# pid-1, Protein pid-1 in Caenorhabditis elegans

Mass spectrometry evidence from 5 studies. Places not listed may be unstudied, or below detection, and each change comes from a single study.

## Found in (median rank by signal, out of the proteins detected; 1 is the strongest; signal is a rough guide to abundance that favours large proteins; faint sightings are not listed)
  gonad; rank 1700 of 2500 (1 study)
  whole body; rank 2900 of 5200 (2 studies, 2800 to 3000)

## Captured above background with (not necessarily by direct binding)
  PID-1 immunoprecipitation from wild type vs from pid-1 mutant [anti-PID-1 immunoprecipitations from nongravid adult Caenorhabditis elegans extracts]: 52× (n=4)
  UV-crosslinked vs non-crosslinked oligo(dT) capture, vhl-1(ok161) mutant [oligo(dT) pull-downs from young adult vhl-1(ok161) mutant Caenorhabditis elegans worms]: quantified only in vhl-1 crosslinked (n=2)